Bos taurus Synapsin-1 (SYN1)

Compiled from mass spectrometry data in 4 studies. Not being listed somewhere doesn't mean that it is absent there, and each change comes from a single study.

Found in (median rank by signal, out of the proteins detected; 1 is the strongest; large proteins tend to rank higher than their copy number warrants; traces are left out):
* cerebral cortex | #34 of 1200 (1 study)
* arcuate nucleus | #120 of 4300 (1 study)
* anterior pituitary | #1600 of 3800 (1 study)

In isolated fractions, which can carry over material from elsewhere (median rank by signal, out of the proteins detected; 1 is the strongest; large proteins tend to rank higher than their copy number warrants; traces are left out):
* rod outer segments, membranes | #850 of 2900 (1 study)